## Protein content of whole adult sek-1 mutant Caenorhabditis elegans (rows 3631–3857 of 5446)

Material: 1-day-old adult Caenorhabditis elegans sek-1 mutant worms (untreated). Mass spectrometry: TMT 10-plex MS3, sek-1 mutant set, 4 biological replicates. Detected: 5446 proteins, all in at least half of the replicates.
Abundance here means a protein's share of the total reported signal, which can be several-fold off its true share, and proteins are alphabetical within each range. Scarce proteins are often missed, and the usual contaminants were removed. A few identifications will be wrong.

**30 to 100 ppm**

| gene | protein id | description |
| --- | --- | --- |
| abhd-3.2 | Q18610 | Protein abhd-3.2 |
| acl-4 | Q9N5S8 | ACyLtransferase-like |
| alg-2 | O16720 | Protein argonaute |
| anat-1 | G5EDH7 | AANAT (Arylalkylamine N-AcetylTransferase) homolog |
| ape-1 | Q9XVN3 | Apoptotic enhancer 1 protein |
| ash-2 | A0A168H287 | ASH histone methyltransferase complex subunit (Drosophila absent, small or homeotic discs) |
| atg-16.2 | Q09406 | Autophagic-related protein 16.2 |
| atg-18 | O16466 | Autophagy-related protein 18 |
| B0001.2 | Q17411 | Uncharacterized protein |
| B0001.4 | Q17413 | Probable uridine-cytidine kinase |
| B0001.7 | H9G2U9 | Movement protein |
| B0035.1 | Q9U3S8 | BED-type domain-containing protein |
| B0205.13 | Q336L1 | NADH dehydrogenase [ubiquinone] 1 alpha subcomplex subunit 1 |
| B0222.5 | Q17457 | BPTI/Kunitz inhibitor domain-containing protein |
| B0334.4 | Q17476 | PRELI/MSF1 domain-containing protein |
| B0432.7 | A0A0K3AQW3 | CIP2A N-terminal domain-containing protein |
| C02B10.6 | O44448 | Protein-tyrosine-phosphatase |
| C09E8.1 | H2KYM8 | Sodium-and chloride-dependent glycine transporter 2 |
| C09F9.2 | O62055 | EGF-like domain-containing protein |
| C11H1.8 | Q8MQE1 | Uncharacterized protein |
| C15C6.3 | Q9XVT2 | YTH domain-containing protein |
| C16C2.4 | O17591 | BSD domain-containing protein |
| C25H3.7 | Q8MQC1 | GST_C_6 domain-containing protein |
| C26B2.7 | Q18196 | Cytochrome c oxidase assembly protein COX20, mitochondrial |
| C35D10.5 | Q18485 | Ubiquinol-cytochrome c chaperone domain-containing protein |
| C38C10.2 | Q03567 | Uncharacterized transporter slc-17.2 |
| C39B5.6 | Q9N5X5 | Glutamyl-tRNA(Gln) amidotransferase subunit B, mitochondrial |
| C39E9.11 | Q18535 | Proline-rich protein PRCC |
| catp-4 | G5EFV6 | Sodium/potassium-transporting ATPase subunit alpha |
| catp-5 | Q21286 | Cation-transporting ATPase catp-5 |
| ccm-3 | Q17958 | Programmed cell death protein 10 homolog |
| ccz-1 | Q9XVL8 | Vacuolar fusion protein CCZ1 homolog |
| cdr-4 | G5EDZ7 | CaDmium Responsive |
| ced-12 | V5Z1T2 | Uncharacterized protein |
| CELE_F09E5.7 | Q19257 | PI31_Prot_N domain-containing protein |
| CELE_F19F10.12 | Q95ZM2 | Beta-Casp domain-containing protein |
| CELE_F26F4.12 | Q95QI6 | ANK_REP_REGION domain-containing protein |
| CELE_F32A11.3 | O62197 | Prion-like-(Q/N-rich)-domain-bearing protein |
| CELE_F35G2.1 | Q20063 | Sulfhydryl oxidase |
| CELE_F42F12.4 | Q20340 | 1,2-dihydroxy-3-keto-5-methylthiopentene dioxygenase |
| CELE_F44E7.9 | O16254 | Rab5-interacting protein |
| CELE_F52C12.2 | Q95X18 | Probable ribosome biogenesis protein CELE_F52C12.2 |
| CELE_F53B6.4 | Q9XVN1 | Major sperm protein |
| CELE_F53F4.14 | G5EC45 | Replication stress response regulator SDE2 |
| CELE_H03A11.2 | G5EFE3 | NLPC_P60 domain-containing protein |
| CELE_H17B01.2 | O61209 | Collagen alpha-5(IV) chain |
| CELE_H21P03.2 | Q9XTV3 | Non-structural maintenance of chromosomes element 4 |
| CELE_H41C03.3 | O76634 | Uncharacterized protein |
| CELE_K01H12.4 | Q21105 | Breast cancer type 2 susceptibility protein homolog |
| CELE_K02F6.7 | O16628 | Tudor domain-containing protein |
| CELE_K07E3.1 | Q21288 | Bromo domain-containing protein |
| CELE_K11D12.7 | O44622 | BPTI/Kunitz inhibitor domain-containing protein |
| CELE_M04C9.1 | A5JYY7 | Pyroglutamyl-peptidase 1 |
| CELE_R12B2.2 | Q21954 | Golgin-45 |
| CELE_T07A9.10 | O44412 | Syntaxin-binding protein 1 |
| CELE_T08A11.1 | G5EBK0 | DEP domain-containing protein |
| CELE_T12G3.2 | D3YT30 | Protein kinase domain-containing protein |
| CELE_T15B12.1 | G4SJU0 | Calponin-homology (CH) domain-containing protein |
| CELE_T16A9.5 | Q22524 | Membrane transporter protein |
| CELE_T19A5.1 | Q22554 | TPR_REGION domain-containing protein |
| CELE_T20F10.2 | O18092 | Si:ch211-1a19.3 |
| CELE_T20F5.7 | P91483 | RING-type domain-containing protein |
| CELE_T23B5.3 | G5EET7 | C3H1-type domain-containing protein |
| CELE_T27A3.7 | P91501 | Phorbol-ester/DAG-type domain-containing protein |
| CELE_W09C5.7 | Q9U330 | SAC domain-containing protein |
| CELE_Y105E8A.14 | Q8WQB0 | E3 ubiquitin-protein ligase |
| CELE_Y106G6H.14 | Q9U2Z5 | Osteoclast-stimulating factor 1 |
| CELE_Y38A10A.7 | Q95X11 | N-alpha-acetyltransferase 40 |
| CELE_Y39A1A.3 | G5EEN7 | Sjogren's syndrome/scleroderma autoantigen 1 (Autoantigen p27) |
| CELE_Y39G10AR.9 | Q95XR3 | WD_REPEATS_REGION domain-containing protein |
| CELE_Y41D4A.6 | U4PC78 | Glutamyl-tRNA(Gln) amidotransferase subunit A, mitochondrial |
| CELE_Y47G6A.14 | Q9N3T6 | RING-type domain-containing protein |
| CELE_Y50D4B.4 | A0A0K3ASH9 | PAW domain-containing protein |
| CELE_Y51A2D.7 | Q9U267 | Integrator complex subunit 5 |
| CELE_Y52B11A.10 | Q9U255 | MI domain-containing protein |
| CELE_Y54F10BM.3 | Q95XL1 | Tyrosine-protein phosphatase domain-containing protein |
| CELE_Y69A2AR.3 | Q95XG6 | NADH dehydrogenase [ubiquinone] flavoprotein 3, mitochondrial |
| CELE_Y71H2AR.1 | Q9BL27 | Thioredoxin domain-containing protein 17 |
| CELE_Y73C8B.2 | Q9N4E1 | AB hydrolase-1 domain-containing protein |
| CELE_Y75B8A.14 | Q9XW68 | GPN-loop GTPase 3 |
| CELE_ZC376.6 | E5QCH1 | INTegrator complex Subunit homolog |
| CELE_ZK524.4 | G5EFV2 | SNF-related serine/threonine-protein kinase |
| CELE_ZK973.1 | Q9N4L5 | S1 motif domain-containing protein |
| che-10 | Q09EF7 | Rootletin |
| cids-1 | P34281 | CID domain-containing protein 1 |
| cir-1 | G5EBE3 | CIR (Transcription factor CBF1 Interacting coRepressor) homolog |
| ckb-4 | Q9GZF3 | Choline Kinase B |
| clec-41 | P90732 | C-type LECtin |
| clec-79 | Q20528 | C-type LECtin |
| clec-83 | Q9N3B9 | C-type LECtin |
| col-149 | Q17417 | COLlagen |
| col-60 | Q19725 | COLlagen |
| cpf-1 | Q19864 | Cleavage and Polyadenylation Factor |
| ddp-1 | Q9N408 | Mitochondrial import inner membrane translocase subunit Tim8 |
| dgat-2 | Q9XUW0 | Acyl-CoA:DiacylGlycerol AcylTransferase |
| dnj-23 | Q22751 | DNaJ domain (Prokaryotic heat shock protein) |
| dpf-2 | Q18253 | Dipeptidyl peptidase family member 2 |
| dpl-1 | Q22703 | Transcription factor dpl-1 |
| dsbn-1 | Q9XWQ1 | Dysbindin protein homolog |
| duo-3 | U4PBM0 | Deubiquitylating with USP/UBP and OTU domains |
| ect-2 | Q9U364 | ECT2 (Mammalian Rho GEF) homolog |
| efk-1 | O01991 | Eukaryotic elongation factor 2 kinase |
| epg-3 | Q9XWU8 | Ectopic P granules protein 3 |
| ero-1 | B7FAS8 | Endoplasmic Reticulum Oxidase |
| exc-13 | O01454 | Excretory canal abnormal exc-13 |
| exos-4.2 | Q9N4P9 | EXOSome (Multiexonuclease complex) component |
| exos-9 | Q20128 | EXOSome (Multiexonuclease complex) component |
| F10E9.5 | P34399 | Uncharacterized protein F10E9.5 |
| F15A4.10 | O17811 | Uncharacterized protein F15A4.10 |
| F28H7.8 | Q19895 | CRAL-TRIO domain-containing protein F28H7.8 |
| fahd-1 | P34673 | Oxaloacetate tautomerase fahd-1, mitochondrial |
| fbl-1 | A0A061AIV4 | Fibulin-1 |
| fcd-2 | Q9U2H4 | FANCD2 (Fanconi's anemia defect) ortholog |
| frm-2 | H2KZV9 | FERM domain (Protein4.1-ezrin-radixin-moesin) family |
| fusm-2 | Q95Y73 | Mitochondrial elongation factor G2 |
| gad-1 | O16519 | Gastrulation defective protein 1 |
| gei-6 | O16310 | GEX Interacting protein |
| gldi-3 | P46012 | Germ layers disorganized gldi-3 |
| gln-5 | Q9XVU2 | GLutamiNe synthetase (Glutamate-ammonia ligase) |
| grsp-4 | P91207 | Glycine Rich Secreted Protein |
| gsto-1 | P34345 | Glutathione transferase omega-1 |
| gut-2 | P92022 | U6 snRNA-associated Sm-like protein LSm2 |
| hgap-2 | A0A1I6CM66 | Heterodimeric GTPase Activating Protein subunit |
| hmg-4 | P41848 | FACT complex subunit SSRP1-A |
| hsf-1 | G5EFT5 | Heat shock transcription factor hsf-1 |
| htp-2 | Q95XC8 | Him-Three Paralog |
| icp-1 | G5EE37 | InCenP homolog |
| igcm-3 | A7LPD6 | ImmunoGlobulin-like Cell adhesion Molecule family |
| iglr-2 | P34595 | Immunoglobulin domain and leucine-rich repeat-containing protein 2 |
| ipla-3 | G5EGD6 | Intracelllar PhosphoLipase A family |
| K07C11.7 | Q21268 | UPF0046 protein K07C11.7 |
| kle-2 | P34341 | Condensin-2 complex subunit kle-2 |
| lin-66 | O62020 | GATA-type domain-containing protein |
| lin-9 | P30630 | Protein lin-9 |
| lpr-3 | G5EEA2 | LiPocalin-Related protein |
| marb-1 | Q20062 | Mitochondrial Associated RiBonuclease homolog |
| marg-1 | H2KZY6 | Pharyngeal MARGginal cell marker |
| mbk-2 | A0A061AKR6 | MiniBrain Kinase (Drosophila) homolog |
| mboa-2 | Q9NCE1 | O-acyltransferase |
| mdt-18 | Q966M5 | Mediator of RNA polymerase II transcription subunit 18 |
| mdt-30 | P34428 | Glutamine/asparagine-rich protein mdt-30 |
| mdt-4 | Q23523 | Mediator of RNA polymerase II transcription subunit 4 |
| mes-4 | Q9NH52 | Histone-lysine N-methyltransferase mes-4 |
| mfap-1 | Q93712 | Microfibrillar-associated protein 1 |
| mig-15 | Q23356 | Serine/threonine-protein kinase mig-15 |
| mina-1 | Q93367 | Messenger RNA-binding inhibitor of apoptosis 1 |
| mlt-3 | Q9U2L2 | SAM domain-containing protein |
| mnat-1 | O17245 | MNAT (Menage a trois) TFIIH subunit |
| mog-3 | G5EBT5 | Masculinisation Of Germline |
| mrp-3 | Q19048 | Uncharacterized protein |
| mrps-10 | Q9XWV5 | Small ribosomal subunit protein uS10m |
| mrps-18b | Q22470 | Mitochondrial Ribosomal Protein, Small |
| mut-7 | P34607 | Exonuclease mut-7 |
| nars-2 | Q95PZ8 | Asparaginyl(N) Amino-acyl tRNA Synthetase |
| ndx-9 | Q19427 | NAD-capped RNA hydrolase ndx-9 |
| nhr-49 | O45666 | Nuclear hormone receptor family member nhr-49 |
| nrde-2 | G5EG51 | Nuclear exosome regulator NRDE2 |
| nrf-5 | Q93796 | Nose resistant to fluoxetine protein 5 |
| oac-59 | A3QMB6 | O-ACyltransferase homolog |
| orai-1 | Q09232 | Protein orai |
| oxy-4 | Q9N392 | Probable cytosolic Fe-S cluster assembly factor oxy-4 |
| pabp-2 | Q93233 | PolyA Binding Protein (Nuclear) |
| parg-1 | X5LVA3 | Poly Adp-Ribose (ADP-ribose) Glycohydrolase |
| pdp-1 | Q9N4M0 | Pyruvate Dehydrogenase Phosphatase homolog |
| phf-14 | Q9GRZ5 | PHd Finger family |
| phf-5 | G5EBY6 | PHD finger-like domain-containing protein 5A |
| pid-2 | Q9N3P1 | Protein pid-2 |
| pmp-3 | F5GUC6 | Peroxisomal Membrane Protein related |
| pmr-1 | G5EDU1 | Calcium-transporting ATPase |
| pole-1 | O62218 | DNA polymerase |
| pqn-70 | Q7JLH5 | Prion-like-(Q/N-rich)-domain-bearing protein |
| prx-14 | Q93930 | PeRoXisome assembly factor |
| pud-3 | G5EEV5 | 5C820 |
| R06F6.8 | Q09417 | Guanine nucleotide exchange factor subunit R06F6.8 |
| R07E5.19 | A5JYQ9 | Vacuolar ATPase assembly integral membrane protein VMA21 homolog |
| rab-33 | Q20365 | Ras-related protein Rab-33 |
| rga-4 | A0A0K3AW57 | Rho GTPase Activating protein |
| ric-4 | O62414 | Synaptosomal-associated protein |
| rnf-113 | O17917 | Probable E3 ubiquitin-protein ligase rnf113 |
| rpoa-12 | O17587 | DNA-directed RNA polymerase subunit |
| saeg-2 | Q03615 | Suppressor of activated egl-4 protein 2 |
| sbt-1 | Q9XTY3 | Seven B Two (Mammalian 7BT prohormone convertase chaperone) homolog |
| sdz-8 | P90780 | SKN-1 Dependent Zygotic transcript |
| sec-3 | Q20678 | Exocyst complex component 1 |
| set-31 | O17585 | SET (Trithorax/polycomb) domain containing |
| set-9 | O44498 | Histone-lysine N-methyltransferase set-9 |
| skr-14 | Q9N3U9 | SKp1 Related (Ubiquitin ligase complex component) |
| skr-17 | G5EGN7 | Skp1-related protein |
| snt-1 | P34693 | Synaptotagmin-1 |
| sphk-1 | Q18425 | Sphingosine kinase 1 |
| spp-2 | Q8MPX7 | SaPosin-like Protein family |
| sta-1 | Q9NAD6 | Signal transducer and activator of transcription 1 |
| swsn-9 | Q17581 | SWI/SNF nucleosome remodeling complex component |
| syp-2 | O76388 | Biogenesis of lysosome-related organelles complex 1 subunit 1 |
| syp-3 | O62238 | Synaptonemal complex protein 3 |
| T23D8.3 | O02327 | Protein LTV1 homolog |
| taf-2 | Q9TYN3 | Transcription initiation factor TFIID subunit 2 |
| tag-280 | Q9U3J2 | Transmembrane protein |
| tag-297 | G5EFR0 | ShKT domain-containing protein |
| tag-340 | Q19819 | START domain-containing protein |
| tag-343 | Q9TZM9 | RNA polymerase II-associated factor 1 homolog |
| tbg-1 | P34475 | Tubulin gamma chain |
| thoc-2 | Q18033 | THO Complex (Transcription factor/nuclear export) subunit |
| toe-2 | H2KZH5 | Target of ERK kinase mpk-1 |
| tost-1 | Q18490 | Protein tost-1 |
| trpp-11 | A0A131MD37 | TRansport Protein Particle |
| trxr-1 | Q17745 | Thioredoxin reductase 1 |
| tsp-8 | Q19983 | Tetraspanin |
| ttr-26 | Q9XXR5 | TransThyretin-Related family domain |
| ttr-48 | Q23378 | TransThyretin-Related family domain |
| ttr-59 | H2KYJ2 | TransThyretin-Related family domain |
| tut-1 | O76365 | Cytoplasmic tRNA 2-thiolation protein 1 |
| ubh-1 | Q9UAV3 | Ubiquitin carboxyl-terminal hydrolase |
| unc-37 | O02482 | Transcription factor unc-37 |
| unc-85 | Q19326 | Probable histone chaperone asf-1 |
| usip-1 | Q23652 | U6 snRNA-specific terminal uridylyltransferase |
| vha-4 | G5EDB8 | V-type proton ATPase 21 kDa proteolipid subunit c'' |
| vps-52 | G5EFV8 | Vacuolar protein sorting-associated protein 52 homolog |
| wapl-1 | H2L0H5 | Wings apart-like protein homolog 1 |
| xnp-1 | Q9U7E0 | Transcriptional regulator ATRX homolog |
| xpc-1 | Q9N4C3 | XPC (Xeroderma Pigmentosum group C) DNA repair gene homolog |
| Y45F10C.4 | O45944 | UPF0375 protein Y45F10C.4 |
| Y75B8A.31 | Q9XW78 | FAM172 family protein homolog Y75B8A.31 |
| yars-2 | H2KZL6 | Tyrosine--tRNA ligase |
| yif-1 | Q2PJ77 | YIP1-Interacting Factor homolog |
| ZK370.4 | Q02331 | Patatin-like phospholipase domain-containing protein ZK370.4 |
| znf-593 | Q9U239 | Zinc finger protein 593 homolog |